== Forkhead box protein D3 (FOXD3), Homo sapiens ==

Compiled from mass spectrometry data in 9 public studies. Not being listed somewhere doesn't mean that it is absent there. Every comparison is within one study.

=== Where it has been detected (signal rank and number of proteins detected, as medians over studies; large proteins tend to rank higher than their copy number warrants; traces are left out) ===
• embryoid bodies: no. 6100 of 9500 (1 study)
• induced pluripotent stem cells: no. 6200 of 9600 (1 study)

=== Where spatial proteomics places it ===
• nucleus: NCI-H1568 cells, HEK293 cells

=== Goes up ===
• vemurafenib (24 h) vs untreated — human A375 melanoma cells — 4.3-fold (n=3)

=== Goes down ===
• gemcitabine (20 nM, 24 h) vs untreated — human A375 melanoma cells — 1.6-fold (n=3)
• riboflavin-deficient vs 1 µM riboflavin medium, 96 h — human A375 melanoma cells — 1.6-fold (n=5)
• embryoid body differentiation vs undifferentiated stem cells — embryoid bodies differentiated from human H9 embryonic stem cells vs human H9 embryonic stem cells — 4.9-fold (n=3)
• embryoid body differentiation vs undifferentiated stem cells — embryoid bodies differentiated from human HS980 embryonic stem cells vs human HS980 embryonic stem cells — 5.8-fold (n=3)
• day 7 of neuronal induction vs undifferentiated iPSCs — human iPSC-derived cells carrying doxycycline-inducible NGN2, cultured feeder-free — quantified only in iPSC (n=3)
• day 3 of neuronal differentiation vs undifferentiated iPSCs — human KOLF2.1J iPSCs differentiated into neurons in culture — quantified only in day 0 (n=5)
• 2% DMSO vs N2B27 medium without DMSO — human naive pluripotent stem cells differentiated in 2D culture toward trophectoderm — 1.6-fold

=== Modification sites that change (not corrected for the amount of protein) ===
• S46 phosphorylation (Q9UJU5): PIM3 overexpression vs control — human liver cancer cells — 2.1-fold lower (n=3)